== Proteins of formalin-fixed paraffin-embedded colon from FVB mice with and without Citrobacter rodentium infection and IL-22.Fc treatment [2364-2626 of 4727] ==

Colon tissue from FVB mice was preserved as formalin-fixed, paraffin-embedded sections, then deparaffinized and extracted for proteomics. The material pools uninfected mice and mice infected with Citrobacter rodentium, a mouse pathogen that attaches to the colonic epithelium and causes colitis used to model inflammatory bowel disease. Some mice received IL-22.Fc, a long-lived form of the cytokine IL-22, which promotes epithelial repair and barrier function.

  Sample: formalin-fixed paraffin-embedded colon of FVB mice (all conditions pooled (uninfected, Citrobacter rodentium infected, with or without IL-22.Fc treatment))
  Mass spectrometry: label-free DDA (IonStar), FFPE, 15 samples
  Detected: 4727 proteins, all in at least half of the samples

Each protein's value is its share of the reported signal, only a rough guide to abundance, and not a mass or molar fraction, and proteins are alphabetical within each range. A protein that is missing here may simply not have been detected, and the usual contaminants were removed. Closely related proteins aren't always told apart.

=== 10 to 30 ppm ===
  Abcb1b – ATP-dependent translocase ABCB1
  Abcb7 – Iron-sulfur clusters transporter ABCB7, mitochondrial
  Abr – Active breakpoint cluster region-related protein
  Acaa1b – 3-ketoacyl-CoA thiolase B, peroxisomal
  Acot10 – Acyl-coenzyme A thioesterase 10, mitochondrial
  Adprh – ADP-ribosylhydrolase ARH1
  Aebp1 – Adipocyte enhancer-binding protein 1
  Agk – Acylglycerol kinase, mitochondrial
  Aldh7a1 – Alpha-aminoadipic semialdehyde dehydrogenase
  Alox5ap – Arachidonate 5-lipoxygenase-activating protein
  Amy1 – Alpha-amylase 1
  Ankrd28 – Serine/threonine-protein phosphatase 6 regulatory ankyrin repeat subunit A
  Anpep – Aminopeptidase N
  Ap3m1 – AP-3 complex subunit mu-1
  Araf – Serine/threonine-protein kinase A-Raf
  Arf6 – ADP-ribosylation factor 6
  Armc1 – Armadillo repeat-containing protein 1
  Aspscr1 – Tether containing UBX domain for GLUT4
  Atg4b – Cysteine protease ATG4B
  Atp1b2 – Sodium/potassium-transporting ATPase subunit beta-2
  Bcas1 – Breast carcinoma-amplified sequence 1 homolog
  Bcr – Breakpoint cluster region protein
  Bola1 – BolA-like protein 1
  Bop1 – Ribosome biogenesis protein BOP1
  Brd3 – Bromodomain-containing protein 3
  Brix1 – Ribosome biogenesis protein BRX1 homolog
  Btf3 – Transcription factor BTF3
  Bysl – Bystin
  C1qbp – Complement component 1 Q subcomponent-binding protein, mitochondrial
  Camk1 – Calcium/calmodulin-dependent protein kinase type 1
  Camk2b – Calcium/calmodulin-dependent protein kinase type II subunit beta
  Cand2 – Cullin-associated NEDD8-dissociated protein 2
  Capn5 – Calpain-5
  Cavin3 – Caveolae-associated protein 3
  Ccar1 – Cell division cycle and apoptosis regulator protein 1
  Ccdc25 – Coiled-coil domain-containing protein 25
  Ces1d – Carboxylesterase 1D
  Ces1e – Carboxylesterase 1E
  Chchd1 – Small ribosomal subunit protein mS37
  Chmp2b – Charged multivesicular body protein 2b
  Clp1 – Polyribonucleotide 5'-hydroxyl-kinase Clp1
  Cnot9 – CCR4-NOT transcription complex subunit 9
  Cog3 – Conserved oligomeric Golgi complex subunit 3
  Col3a1 – Collagen alpha-1(III) chain
  Commd9 – COMM domain-containing protein 9
  Copz1 – Coatomer subunit zeta-1
  Cryab – Alpha-crystallin B chain
  Cspg4 – Chondroitin sulfate proteoglycan 4
  Cstf1 – Cleavage stimulation factor subunit 1
  Ctbp2 – C-terminal-binding protein 2
  Cttnbp2nl – CTTNBP2 N-terminal-like protein
  Cygb – Cytoglobin
  Cyp20a1 – Cytochrome P450 20A1
  Czib – CXXC motif containing zinc binding protein
  Dctn4 – Dynactin subunit 4
  Dcun1d1 – DCN1-like protein 1
  Denr – Density-regulated protein
  Deptor – DEP domain-containing mTOR-interacting protein
  Dhfr – Dihydrofolate reductase
  Dhx8 – ATP-dependent RNA helicase DHX8
  Dpm1 – Dolichol-phosphate mannosyltransferase subunit 1
  Drg1 – Developmentally-regulated GTP-binding protein 1
  Edf1 – Endothelial differentiation-related factor 1
  Eea1 – Early endosome antigen 1
  Eed – Polycomb protein EED
  Eef2k – Eukaryotic elongation factor 2 kinase
  Efemp1 – EGF-containing fibulin-like extracellular matrix protein 1
  Ehbp1l1 – EH domain-binding protein 1-like protein 1
  Ehd3 – EH domain-containing protein 3
  Eif1b – Eukaryotic translation initiation factor 1b
  Eif2b2 – Translation initiation factor eIF2B subunit beta
  Eif2b4 – Translation initiation factor eIF2B subunit delta
  Eif3j1 – Eukaryotic translation initiation factor 3 subunit J-A
  Ercc2 – General transcription and DNA repair factor IIH helicase subunit XPD
  Exosc4 – Exosome complex component RRP41
  Fabp2 – Fatty acid-binding protein, intestinal
  Fam114a2 – Protein FAM114A2
  Fblim1 – Filamin-binding LIM protein 1
  Fbxl8 – F-box/LRR-repeat protein 8
  Fcho2 – F-BAR domain only protein 2
  Fcsk – L-fucose kinase
  Fen1 – Flap endonuclease 1
  Fkbp11 – Peptidyl-prolyl cis-trans isomerase FKBP11
  Fmr1 – Fragile X messenger ribonucleoprotein 1
  Foxp1 – Forkhead box protein P1
  Fundc2 – FUN14 domain-containing protein 2
  Galk2 – N-acetylgalactosamine kinase
  Gatm – Glycine amidinotransferase, mitochondrial
  Gba1 – Lysosomal acid glucosylceramidase
  Gc – Vitamin D-binding protein
  Gcc2 – GRIP and coiled-coil domain-containing protein 2
  Git2 – ARF GTPase-activating protein GIT2
  Gk – Glycerol kinase
  Glrx – Glutaredoxin-1
  Glul – Glutamine synthetase
  Gmppa – Mannose-1-phosphate guanylyltransferase regulatory subunit alpha
  Gmpr2 – GMP reductase 2
  Gnpnat1 – Glucosamine 6-phosphate N-acetyltransferase
  Grk2 – Beta-adrenergic receptor kinase 1
  Grk3 – G protein-coupled receptor kinase 3
  Gsdmc4 – Gasdermin-C4
  Gtf2f1 – General transcription factor IIF subunit 1
  Gtf2ird2 – General transcription factor II-I repeat domain-containing protein 2
  Hao2 – 2-Hydroxyacid oxidase 2
  Hdgfl2 – Hepatoma-derived growth factor-related protein 2
  Hk3 – Hexokinase-3
  Hnf4a – Hepatocyte nuclear factor 4-alpha
  Hnrnpdl – Heterogeneous nuclear ribonucleoprotein D-like
  Hpcal1 – Hippocalcin-like protein 1
  Hrg – Histidine-rich glycoprotein
  Hspb8 – Heat shock protein beta-8
  Inpp1 – Inositol polyphosphate 1-phosphatase
  Itih2 – Inter-alpha-trypsin inhibitor heavy chain H2
  Itih4 – Inter alpha-trypsin inhibitor, heavy chain 4
  Itpr1 – Inositol 1,4,5-trisphosphate-gated calcium channel ITPR1
  Itsn1 – Intersectin-1
  Jph2 – Junctophilin-2
  Kdm1a – Lysine-specific histone demethylase 1A
  Kpna1 – Importin subunit alpha-5
  Kpna6 – Importin subunit alpha-7
  Kti12 – Protein KTI12 homolog
  L1cam – Neural cell adhesion molecule L1
  Lclat1 – Lysocardiolipin acyltransferase 1
  Lemd2 – LEM domain-containing protein 2
  Loxl1 – Lysyl oxidase homolog 1
  Loxl2 – Lysyl oxidase homolog 2
  Lsm14a – Protein LSM14 homolog A
  Lztfl1 – Leucine zipper transcription factor-like protein 1
  Mapk14 – Mitogen-activated protein kinase 14
  Mapre3 – Microtubule-associated protein RP/EB family member 3
  Mark3 – MAP/microtubule affinity-regulating kinase 3
  Mavs – Mitochondrial antiviral-signaling protein
  Mecr – Enoyl-[acyl-carrier-protein] reductase, mitochondrial
  Mesd – LRP chaperone MESD
  Mfap5 – Microfibrillar-associated protein 5
  Mmgt1 – ER membrane protein complex subunit 5
  Mmp7 – Matrilysin
  Mov10 – Putative helicase MOV-10
  Mpc2 – Mitochondrial pyruvate carrier 2
  Mrpl16 – Large ribosomal subunit protein uL16m
  Mrpl27 – Large ribosomal subunit protein bL27m
  Mrpl40 – Large ribosomal subunit protein mL40
  Mrpl46 – Large ribosomal subunit protein mL46
  Mrps12 – Small ribosomal subunit protein uS12m
  Mtnd4 – NADH-ubiquinone oxidoreductase chain 4
  Mtx1 – Metaxin-1
  Mtx2 – Metaxin-2
  Myef2 – Myelin expression factor 2
  Naa40 – N-alpha-acetyltransferase 40
  Nadk2 – NAD kinase 2, mitochondrial
  Nat10 – RNA cytidine acetyltransferase
  Naxd – ATP-dependent (S)-NAD(P)H-hydrate dehydratase
  Nbea – Neurobeachin
  Ndufc2 – NADH dehydrogenase [ubiquinone] 1 subunit C2
  Ndufv2 – NADH dehydrogenase [ubiquinone] flavoprotein 2, mitochondrial
  Nifk – MKI67 FHA domain-interacting nucleolar phosphoprotein
  Nipbl – Nipped-B-like protein
  Nit2 – Omega-amidase NIT2
  Nt5c3a – Cytosolic 5'-nucleotidase 3A
  Numb – Protein numb homolog
  Nup214 – Nuclear pore complex protein Nup214
  Nup85 – Nuclear pore complex protein Nup85
  Pafah1b2 – Platelet-activating factor acetylhydrolase IB subunit alpha2
  Pak3 – Serine/threonine-protein kinase PAK 3
  Pals2 – Protein PALS2
  Paox – Peroxisomal N(1)-acetyl-spermine/spermidine oxidase
  Parn – Poly(A)-specific ribonuclease PARN
  Pcyt1a – Choline-phosphate cytidylyltransferase A
  Pecr – Peroxisomal trans-2-enoyl-CoA reductase
  Pef1 – Peflin
  Pfdn2 – Prefoldin subunit 2
  Pgam5 – Serine/threonine-protein phosphatase PGAM5, mitochondrial
  Pgm3 – Phosphoacetylglucosamine mutase
  Pip4k2c – Phosphatidylinositol 5-phosphate 4-kinase type-2 gamma
  Plcd1 – 1-phosphatidylinositol 4,5-bisphosphate phosphodiesterase delta-1
  Pnpo – Pyridoxine-5'-phosphate oxidase
  Pnpt1 – Polyribonucleotide nucleotidyltransferase 1, mitochondrial
  Polr2i – DNA-directed RNA polymerase II subunit RPB9
  Ppil1 – Peptidyl-prolyl cis-trans isomerase-like 1
  Ppip5k2 – Inositol hexakisphosphate and diphosphoinositol-pentakisphosphate kinase 2
  Ppp2r5c – Serine/threonine-protein phosphatase 2A 56 kDa regulatory subunit gamma isoform
  Ppt2 – Lysosomal thioesterase PPT2
  Praf2 – PRA1 family protein 2
  Prkaa1 – 5'-AMP-activated protein kinase catalytic subunit alpha-1
  Prpf38b – Pre-mRNA-splicing factor 38B
  Psmb7 – Proteasome subunit beta type-7
  Psmb9 – Proteasome subunit beta type-9
  Psmd14 – 26S proteasome non-ATPase regulatory subunit 14
  Ptk7 – Inactive tyrosine-protein kinase 7
  Ptpn23 – Tyrosine-protein phosphatase non-receptor type 23
  Pum1 – Pumilio homolog 1
  Pus1 – Pseudouridylate synthase 1 homolog
  Rab3d – Ras-related protein Rab-3D
  Rab8a – Ras-related protein Rab-8A
  Rab8b – Ras-related protein Rab-8B
  Rabep1 – Rab GTPase-binding effector protein 1
  Rabggta – Geranylgeranyl transferase type-2 subunit alpha
  Rad50 – DNA repair protein RAD50
  Rbm10 – RNA-binding protein 10
  Rbm17 – Splicing factor 45
  Rdh11 – Retinol dehydrogenase 11
  Rfc2 – Replication factor C subunit 2
  Rfc4 – Replication factor C subunit 4
  Rigi – Antiviral innate immune response receptor RIG-I
  Riox1 – Ribosomal oxygenase 1
  Rprd1b – Regulation of nuclear pre-mRNA domain-containing protein 1B
  Rrp1 – Ribosomal RNA processing protein 1 homolog A
  S100a13 – Protein S100-A13
  Satb1 – DNA-binding protein SATB1
  Sbf1 – Myotubularin-related protein 5
  Sec13 – Protein SEC13 homolog
  Sel1l – Protein sel-1 homolog 1
  Serpini2 – Serpin I2
  Shroom3 – Protein Shroom3
  Skic8 – Superkiller complex protein 8
  Slc25a35 – Solute carrier family 25 member 35
  Slc39a7 – Zinc transporter SLC39A7
  Slc4a4 – Electrogenic sodium bicarbonate cotransporter 1
  Smpdl3a – Cyclic GMP-AMP phosphodiesterase SMPDL3A
  Sorbs3 – Vinexin
  Stub1 – E3 ubiquitin-protein ligase CHIP
  Stxbp3 – Syntaxin-binding protein 3
  Sult1a1 – Sulfotransferase 1A1
  Sult1d1 – Sulfotransferase 1 family member D1
  Suox – Sulfite oxidase, mitochondrial
  Surf4 – Surfeit locus protein 4
  Tbl1xr1 – F-box-like/WD repeat-containing protein TBL1XR1
  Tbl2 – Transducin beta-like protein 2
  Tcaf2 – TRPM8 channel-associated factor 2
  Thoc6 – THO complex subunit 6 homolog
  Timm13 – Mitochondrial import inner membrane translocase subunit Tim13
  Timm29 – Mitochondrial import inner membrane translocase subunit Tim29
  Tmem263 – Transmembrane protein 263
  Tnni2 – Troponin I, fast skeletal muscle
  Tpp1 – Tripeptidyl-peptidase 1
  Trabd – TraB domain-containing protein
  Trappc3 – Trafficking protein particle complex subunit 3
  Trappc5 – Trafficking protein particle complex subunit 5
  Trim14 – Tripartite motif-containing protein 14
  Trip12 – E3 ubiquitin-protein ligase TRIP12
  Ttr – Transthyretin
  Txlna – Alpha-taxilin
  U2af1l4 – Splicing factor U2AF 26 kDa subunit
  Ubap2l – Ubiquitin-associated protein 2-like
  Ubr5 – E3 ubiquitin-protein ligase UBR5
  Uhrf1 – E3 ubiquitin-protein ligase UHRF1
  Uhrf2 – E3 ubiquitin-protein ligase UHRF2
  Urod – Uroporphyrinogen decarboxylase
  Usp10 – Ubiquitin carboxyl-terminal hydrolase 10
  Usp47 – Ubiquitin carboxyl-terminal hydrolase 47
  Utp20 – Small subunit processome component 20 homolog
  Vamp2 – Vesicle-associated membrane protein 2
  Vamp3 – Vesicle-associated membrane protein 3
  Vav1 – Proto-oncogene vav
  Vps26b – Vacuolar protein sorting-associated protein 26B
  Vps52 – Vacuolar protein sorting-associated protein 52 homolog
  Wdr12 – Ribosome biogenesis protein WDR12
  Yipf4 – Protein YIPF4
  Ylpm1 – YLP motif-containing protein 1
  Yme1l1 – ATP-dependent zinc metalloprotease YME1L1
  Ythdf3 – YTH domain-containing family protein 3
  Zc3h13 – Zinc finger CCCH domain-containing protein 13
  Zfand1 – AN1-type zinc finger protein 1